**Proteins of Arabidopsis thaliana leaf epidermis 4 h after mock inoculation [1-230 of 3693]**

The epidermis was taken from Arabidopsis leaves 4 h after a mock inoculation, meaning the same handling as infected plants but without fungal spores. It is the control for a study of how the leaf surface responds to Fusarium graminearum, the fungus that causes head blight in cereals and can also infect Arabidopsis. The epidermis is the first tissue a fungal pathogen meets.

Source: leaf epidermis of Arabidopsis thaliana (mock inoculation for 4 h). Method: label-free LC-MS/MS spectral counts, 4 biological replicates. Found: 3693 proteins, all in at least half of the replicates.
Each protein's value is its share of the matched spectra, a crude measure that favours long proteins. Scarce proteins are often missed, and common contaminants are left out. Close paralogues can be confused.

| Rank | Gene name | Protein | Amount (ppm) |
| --- | --- | --- | --- |
| 1 | rbcL | Ribulose bisphosphate carboxylase large chain | 14000 |
| 2 | TGG1 | Myrosinase 1 | 6300 |
| 3 | atpB | ATP synthase subunit beta, chloroplastic | 5200 |
| 4 | RBCS-3B | Ribulose bisphosphate carboxylase small subunit 3B, chloroplastic | 5200 |
| 5 | RBCS-1A | Ribulose bisphosphate carboxylase small subunit 1A, chloroplastic | 4300 |
| 6 | RCA | Ribulose bisphosphate carboxylase/oxygenase activase, chloroplastic | 3800 |
| 7 | atpA | ATP synthase subunit alpha, chloroplastic | 3700 |
| 8 | PSBO2 | Oxygen-evolving enhancer protein 1-2, chloroplastic | 3500 |
| 9 | At4g23670 | Polyketide cyclase/dehydrase and lipid transport superfamily protein | 3100 |
| 10 | At5g40450 | unknown protein | 3100 |
| 11 | MS1 | 5-methyltetrahydropteroyltriglutamate--homocysteine methyltransferase 1 | 3100 |
| 12 | GLU1 | Ferredoxin-dependent glutamate synthase 1, chloroplastic/mitochondrial | 2800 |
| 13 | CORI3 | Cystine lyase CORI3 | 2800 |
| 14 | At5g08680 | ATP synthase subunit beta-3, mitochondrial | 2700 |
| 15 | PLDALPHA1 | Phospholipase D alpha 1 | 2700 |
| 16 | TKL-1 | Transketolase-1, chloroplastic | 2500 |
| 17 | CLPC1 | Chaperone protein ClpC1, chloroplastic | 2400 |
| 18 | LOX2 | Lipoxygenase 2, chloroplastic | 2400 |
| 19 | CAT3 | Catalase-3 | 2400 |
| 20 | NADP-ME2 | NADP-dependent malic enzyme 2 | 2300 |
| 21 | psbB | Photosystem II CP47 reaction center protein | 2300 |
| 22 | HSP70-1 | Heat shock 70 kDa protein 1 | 2300 |
| 23 | VHA-A | V-type proton ATPase catalytic subunit A | 2300 |
| 24 | At1g75040 | Pathogenesis-related protein 5 | 2300 |
| 25 | CHC1 | Clathrin heavy chain 1 | 2300 |
| 26 | LOS1 | Elongation factor 2 | 2200 |
| 27 | VHA-B3 | V-type proton ATPase subunit B3 | 2200 |
| 28 | JAL35 | Jacalin-related lectin 35 | 2100 |
| 29 | GGAT1 | Glutamate--glyoxylate aminotransferase 1 | 2100 |
| 30 | LHCB1.3 | Chlorophyll a-b binding protein 1, chloroplastic | 2100 |
| 31 | At1g32060 | Phosphoribulokinase, chloroplastic | 2100 |
| 32 | NSP1 | Thiohydroximate-O-sulfate sulfur/sulfate-lyase (nitrile-forming) NSP1 | 2000 |
| 33 | HSP90-2 | Heat shock protein 90-2 | 2000 |
| 34 | FBA2 | Fructose-bisphosphate aldolase 2, chloroplastic | 2000 |
| 35 | GAPC2 | Glyceraldehyde-3-phosphate dehydrogenase GAPC2, cytosolic | 2000 |
| 36 | PGK1 | Phosphoglycerate kinase 1, chloroplastic | 2000 |
| 37 | SHM1 | Serine hydroxymethyltransferase 1, mitochondrial | 1900 |
| 38 | BCA1 | Beta carbonic anhydrase 1, chloroplastic | 1900 |
| 39 | GAD2 | Glutamate decarboxylase 2 | 1900 |
| 40 | At3g55800 | Sedoheptulose-1,7-bisphosphatase, chloroplastic | 1900 |
| 41 | CTIMC | Triosephosphate isomerase, cytosolic | 1900 |
| 42 | MPA1 | Puromycin-sensitive aminopeptidase | 1900 |
| 43 | HSP70-3 | Heat shock 70 kDa protein 3 | 1900 |
| 44 | SAHH1 | Adenosylhomocysteinase 1 | 1800 |
| 45 | At2g32240 | FUNCTIONS IN: molecular_function unknown | 1800 |
| 46 | At1g04820 | tubulin alpha-4 chain | 1800 |
| 47 | PSBP1 | Oxygen-evolving enhancer protein 2-1, chloroplastic | 1800 |
| 48 | GSTF2 | Glutathione S-transferase F2 | 1800 |
| 49 | At1g07940 | GTP binding Elongation factor Tu family protein | 1700 |
| 50 | ENO2 | Bifunctional enolase 2/transcriptional activator | 1700 |
| 51 | ALDH11A3 | NADP-dependent glyceraldehyde-3-phosphate dehydrogenase | 1700 |
| 52 | ABCG36 | ABC transporter G family member 36 | 1700 |
| 53 | At1g33590 | Leucine-rich repeat (LRR) family protein | 1700 |
| 54 | FTSH2 | ATP-dependent zinc metalloprotease FTSH 2, chloroplastic | 1700 |
| 55 | GRF1 | 14-3-3-like protein GF14 chi | 1700 |
| 56 | BGLU18 | Beta-D-glucopyranosyl abscisate beta-glucosidase | 1600 |
| 57 | GLO2 | Glycolate oxidase 2 | 1600 |
| 58 | MDAR2 | Monodehydroascorbate reductase 2 | 1600 |
| 59 | PATL2 | Patellin-2 | 1600 |
| 60 | ESM1 | GDSL esterase/lipase ESM1 | 1600 |
| 61 | MDH1 | Malate dehydrogenase 1, cytoplasmic | 1600 |
| 62 | ACO1 | Aconitate hydratase 1 | 1600 |
| 63 | ENODL2 | Early nodulin-like protein 2 | 1600 |
| 64 | METK4 | S-adenosylmethionine synthase 4 | 1600 |
| 65 | LFNR1 | Ferredoxin--NADP reductase, leaf isozyme 1, chloroplastic | 1600 |
| 66 | GLDP1 | Glycine dehydrogenase (decarboxylating) 1, mitochondrial | 1600 |
| 67 | psbC | Photosystem II CP43 reaction center protein | 1500 |
| 68 | PDIL1-1 | Protein disulfide isomerase-like 1-1 | 1500 |
| 69 | petA | Cytochrome f | 1500 |
| 70 | HPR | Glycerate dehydrogenase HPR, peroxisomal | 1500 |
| 71 | HSP70-15 | Heat shock 70 kDa protein 15 | 1500 |
| 72 | NIT1 | Nitrilase 1 | 1500 |
| 73 | MDAR1 | Monodehydroascorbate reductase 1, peroxisomal | 1500 |
| 74 | LHCB5 | Chlorophyll a-b binding protein CP26, chloroplastic | 1500 |
| 75 | PREP1 | Presequence protease 1, chloroplastic/mitochondrial | 1500 |
| 76 | ANN1 | Annexin D1 | 1500 |
| 77 | PPC2 | Phosphoenolpyruvate carboxylase 2 | 1500 |
| 78 | CPN60A1 | Chaperonin 60 subunit alpha 1, chloroplastic | 1400 |
| 79 | OASA1 | Cysteine synthase 1 | 1400 |
| 80 | CPN60 | Chaperonin CPN60, mitochondrial | 1400 |
| 81 | UGP2 | UTP--glucose-1-phosphate uridylyltransferase 2 | 1400 |
| 82 | psaB | Photosystem I P700 chlorophyll a apoprotein A2 | 1400 |
| 83 | At2g20420 | Succinate--CoA ligase [ADP-forming] subunit beta, mitochondrial | 1400 |
| 84 | ARGAH2 | Arginase 2, chloroplastic/mitochondrial | 1400 |
| 85 | PSBQ1 | Oxygen-evolving enhancer protein 3-1, chloroplastic | 1400 |
| 86 | HSP90-7 | Endoplasmin homolog | 1400 |
| 87 | APM1 | Aminopeptidase M1 | 1300 |
| 88 | CSP41B | Chloroplast stem-loop binding protein of 41 kDa b, chloroplastic | 1300 |
| 89 | HSP70-6 | Heat shock 70 kDa protein 6, chloroplastic | 1300 |
| 90 | psaD1 | Photosystem I reaction center subunit II-1, chloroplastic | 1300 |
| 91 | PPC1 | Phosphoenolpyruvate carboxylase 1 | 1300 |
| 92 | CICDH | Cytosolic isocitrate dehydrogenase [NADP] | 1300 |
| 93 | GAPB | Glyceraldehyde-3-phosphate dehydrogenase GAPB, chloroplastic | 1300 |
| 94 | RD29A | Low-temperature-induced 78 kDa protein | 1300 |
| 95 | FBA8 | Fructose-bisphosphate aldolase 8, cytosolic | 1300 |
| 96 | FTSH5 | ATP-dependent zinc metalloprotease FTSH 5, chloroplastic | 1300 |
| 97 | TUFA | Elongation factor Tu, chloroplastic | 1300 |
| 98 | At1g78850 | EP1-like glycoprotein 3 | 1300 |
| 99 | GAPA1 | Glyceraldehyde-3-phosphate dehydrogenase GAPA1, chloroplastic | 1300 |
| 100 | TGG2 | Myrosinase 2 | 1300 |
| 101 | MPPalpha1 | Probable mitochondrial-processing peptidase subunit alpha-1, mitochondrial | 1300 |
| 102 | PATL1 | Patellin-1 | 1300 |
| 103 | LAP1 | Leucine aminopeptidase 1 | 1300 |
| 104 | At1g29670 | GDSL esterase/lipase At1g29670 | 1300 |
| 105 | CDC48A | Cell division control protein 48 homolog A | 1300 |
| 106 | PSBO1 | Oxygen-evolving enhancer protein 1-1, chloroplastic | 1300 |
| 107 | At4g20830 | Berberine bridge enzyme-like 19 | 1300 |
| 108 | CARB | Carbamoyl phosphate synthase arginine-specific large chain, chloroplastic | 1200 |
| 109 | At1g76160 | SKU5 similar 5 | 1200 |
| 110 | PTAC16 | Protein PLASTID TRANSCRIPTIONALLY ACTIVE 16, chloroplastic | 1200 |
| 111 | PHS1 | Alpha-glucan phosphorylase 1 | 1200 |
| 112 | CFBP1 | Fructose-1,6-bisphosphatase 1, chloroplastic | 1200 |
| 113 | AXS2 | UDP-D-apiose/UDP-D-xylose synthase 2 | 1200 |
| 114 | ASP5 | Aspartate aminotransferase, chloroplastic | 1200 |
| 115 | PHS2 | Alpha-glucan phosphorylase 2, cytosolic | 1200 |
| 116 | PORB | Protochlorophyllide reductase B, chloroplastic | 1200 |
| 117 | At1g57720 | Probable elongation factor 1-gamma 2 | 1200 |
| 118 | DHAR1 | Glutathione S-transferase DHAR1, mitochondrial | 1200 |
| 119 | FDH1 | Formate dehydrogenase, chloroplastic/mitochondrial | 1200 |
| 120 | CYP74A | Allene oxide synthase, chloroplastic | 1200 |
| 121 | ALDH2C4 | Aldehyde dehydrogenase family 2 member C4 | 1200 |
| 122 | At1g23190 | Probable phosphoglucomutase, cytoplasmic 1 | 1200 |
| 123 | ACT8 | Actin-8 | 1100 |
| 124 | LEC | Lectin-like protein LEC | 1100 |
| 125 | VLN2 | Villin-2 | 1100 |
| 126 | At1g78830 | EP1-like glycoprotein 2 | 1100 |
| 127 | CIP1 | COP1-interactive protein 1 | 1100 |
| 128 | BAS1 | 2-Cys peroxiredoxin BAS1, chloroplastic | 1100 |
| 129 | APX1 | L-ascorbate peroxidase 1, cytosolic | 1100 |
| 130 | CRT2 | Calreticulin-2 | 1100 |
| 131 | HSP90-5 | Heat shock protein 90-5, chloroplastic | 1100 |
| 132 | PBP1 | PYK10-binding protein 1 | 1100 |
| 133 | At1g29880 | Glycine--tRNA ligase, mitochondrial 1 | 1100 |
| 134 | OOP | Organellar oligopeptidase A, chloroplastic/mitochondrial | 1100 |
| 135 | At1g70730 | Probable phosphoglucomutase, cytoplasmic 2 | 1100 |
| 136 | CPN60B1 | Chaperonin 60 subunit beta 1, chloroplastic | 1100 |
| 137 | PGI1 | Glucose-6-phosphate isomerase 1, chloroplastic | 1100 |
| 138 | SHM4 | Serine hydroxymethyltransferase 4 | 1100 |
| 139 | AAC1 | ADP,ATP carrier protein 1, mitochondrial | 1100 |
| 140 | At2g07698 | ATPase, F1 complex, alpha subunit protein | 1100 |
| 141 | At1g13930 | Nodulin-related protein 2 | 1100 |
| 142 | PCAP1 | Plasma membrane-associated cation-binding protein 1 | 1100 |
| 143 | PGM1 | 2,3-bisphosphoglycerate-independent phosphoglycerate mutase 1 | 1100 |
| 144 | At3g05900 | neurofilament protein-related | 1100 |
| 145 | PETs | Polyprotein of EF-Ts, chloroplastic | 1100 |
| 146 | ATPC1 | ATP synthase gamma chain 1, chloroplastic | 1100 |
| 147 | FBA1 | Fructose-bisphosphate aldolase 1, chloroplastic | 1100 |
| 148 | BIP2 | Heat shock 70 kDa protein BIP2 | 1100 |
| 149 | At4g34450 | Coatomer subunit gamma | 1100 |
| 150 | ACLB-1 | ATP-citrate synthase beta chain protein 1 | 1000 |
| 151 | PAP6 | Plastid-lipid-associated protein 6, chloroplastic | 1000 |
| 152 | THFS | Formate--tetrahydrofolate ligase | 1000 |
| 153 | UBA1 | Ubiquitin-activating enzyme E1 1 | 1000 |
| 154 | BIP1 | Heat shock 70 kDa protein BIP1 | 1000 |
| 155 | HPCA1 | Leucine-rich repeat receptor protein kinase HPCA1 | 1000 |
| 156 | GDPDL1 | Glycerophosphodiester phosphodiesterase GDPDL1 | 1000 |
| 157 | At3g52990 | Pyruvate kinase family protein | 1000 |
| 158 | GLN2 | Glutamine synthetase, chloroplastic/mitochondrial | 1000 |
| 159 | VHA-E1 | V-type proton ATPase subunit E1 | 1000 |
| 160 | RGP2 | UDP-arabinopyranose mutase 2 | 1000 |
| 161 | CYP20-3 | Peptidyl-prolyl cis-trans isomerase CYP20-3, chloroplastic | 1000 |
| 162 | LHCA3 | Photosystem I chlorophyll a/b-binding protein 3-1, chloroplastic | 1000 |
| 163 | ACC1 | Acetyl-CoA carboxylase 1 | 1000 |
| 164 | At3g16530 | Lectin-like protein At3g16530 | 1000 |
| 165 | ALDH2B4 | Aldehyde dehydrogenase family 2 member B4, mitochondrial | 1000 |
| 166 | psbD | Photosystem II D2 protein | 1000 |
| 167 | At1g53240 | Malate dehydrogenase 1, mitochondrial | 1000 |
| 168 | MTHFR1 | Methylenetetrahydrofolate reductase (NADH) 1 | 1000 |
| 169 | TIC110 | Protein TIC110, chloroplastic | 1000 |
| 170 | At3g20820 | Leucine-rich repeat (LRR) family protein | 1000 |
| 171 | RUB1 | Ubiquitin-NEDD8-like protein RUB1 | 1000 |
| 172 | CPEFG | Elongation factor G, chloroplastic | 990 |
| 173 | At5g65750 | 2-oxoglutarate dehydrogenase, E1 component | 990 |
| 174 | LACS4 | Long chain acyl-CoA synthetase 4 | 990 |
| 175 | SKU5 | Monocopper oxidase-like protein SKU5 | 990 |
| 176 | TPP2 | Tripeptidyl-peptidase 2 | 990 |
| 177 | At1g09310 | Protein of unknown function, DUF538 | 990 |
| 178 | TSN2 | Ribonuclease TUDOR 2 | 990 |
| 179 | PSBQ2 | Oxygen-evolving enhancer protein 3-2, chloroplastic | 980 |
| 180 | ACO3 | Aconitate hydratase 3, mitochondrial | 980 |
| 181 | OASB | Cysteine synthase, chloroplastic/chromoplastic | 980 |
| 182 | CYSC1 | Bifunctional L-3-cyanoalanine synthase/cysteine synthase C1, mitochondrial | 980 |
| 183 | DPE2 | 4-alpha-glucanotransferase DPE2 | 970 |
| 184 | VHA-a3 | V-type proton ATPase subunit a3 | 970 |
| 185 | TIG | Trigger factor-like protein TIG, Chloroplastic | 970 |
| 186 | VHA-C | V-type proton ATPase subunit C | 970 |
| 187 | ALAAT1 | Alanine aminotransferase 1, mitochondrial | 940 |
| 188 | LHCB4.2 | Chlorophyll a-b binding protein CP29.2, chloroplastic | 940 |
| 189 | At1g29660 | GDSL esterase/lipase At1g29660 | 940 |
| 190 | ERD10 | Dehydrin ERD10 | 940 |
| 191 | psaA | Photosystem I P700 chlorophyll a apoprotein A1 | 940 |
| 192 | TOC159 | Translocase of chloroplast 159, chloroplastic | 940 |
| 193 | CYP38 | Peptidyl-prolyl cis-trans isomerase CYP38, chloroplastic | 930 |
| 194 | LPD1 | Dihydrolipoyl dehydrogenase 1, mitochondrial | 930 |
| 195 | GSTU19 | Glutathione S-transferase U19 | 930 |
| 196 | At4g25900 | Galactose mutarotase-like superfamily protein | 930 |
| 197 | CRT1 | Calreticulin-1 | 930 |
| 198 | XYL1 | Alpha-xylosidase 1 | 920 |
| 199 | psbA | Photosystem II protein D1 | 920 |
| 200 | PER12 | Peroxidase 12 | 910 |
| 201 | At1g62020 | Coatomer subunit alpha-1 | 910 |
| 202 | GSTF10 | Glutathione S-transferase F10 | 910 |
| 203 | PDIL1-2 | Protein disulfide isomerase-like 1-2 | 910 |
| 204 | FBA6 | Fructose-bisphosphate aldolase 6, cytosolic | 910 |
| 205 | PDIL1-4 | Protein disulfide isomerase-like 1-4 | 900 |
| 206 | At2g21870 | Probable ATP synthase 24 kDa subunit, mitochondrial | 900 |
| 207 | COR47 | Dehydrin COR47 | 900 |
| 208 | At4g22690 | cytochrome P450, family 706, subfamily A, polypeptide 1 | 900 |
| 209 | AHA1 | ATPase 1, plasma membrane-type | 900 |
| 210 | RPN1A | 26S proteasome non-ATPase regulatory subunit 2 homolog A | 900 |
| 211 | AOR | NADPH-dependent alkenal/one oxidoreductase, chloroplastic | 890 |
| 212 | APS1 | Glucose-1-phosphate adenylyltransferase small subunit, chloroplastic | 890 |
| 213 | ASP1 | Aspartate aminotransferase, mitochondrial | 890 |
| 214 | TIM | Triosephosphate isomerase, chloroplastic | 890 |
| 215 | ACX1 | Peroxisomal acyl-coenzyme A oxidase 1 | 890 |
| 216 | At4g38220 | Peptidase M20/M25/M40 family protein | 890 |
| 217 | PGK3 | Phosphoglycerate kinase 3, cytosolic | 890 |
| 218 | CAD9 | Probable cinnamyl alcohol dehydrogenase 9 | 880 |
| 219 | At1g67280 | Probable lactoylglutathione lyase, chloroplastic | 880 |
| 220 | ATPD | ATP synthase subunit delta, chloroplastic | 880 |
| 221 | At1g09620 | Leucine--tRNA ligase, cytoplasmic | 880 |
| 222 | LFNR2 | Ferredoxin--NADP reductase, leaf isozyme 2, chloroplastic | 880 |
| 223 | ACO4 | 1-aminocyclopropane-1-carboxylate oxidase 4 | 880 |
| 224 | PGMP | Phosphoglucomutase, chloroplastic | 880 |
| 225 | GDH1 | Glutamate dehydrogenase 1 | 870 |
| 226 | CYP19-1 | Peptidyl-prolyl cis-trans isomerase CYP19-1 | 870 |
| 227 | OPR1 | 12-oxophytodienoate reductase 1 | 870 |
| 228 | FLA2 | Fasciclin-like arabinogalactan protein 2 | 870 |
| 229 | CNX1 | Calnexin homolog 1 | 870 |
| 230 | ADK1 | Adenosine kinase 1 | 870 |

Photosynthetic proteins such as Rubisco, ATP synthase and the oxygen-evolving complex rank highest, which reflects chloroplasts in guard cells and probably some adhering mesophyll. Myrosinase TGG1, the nitrile-specifier protein NSP1 and the jacalin lectin JAL35 are also prominent. Together they point to a glucosinolate–myrosinase defence system in the epidermal preparation.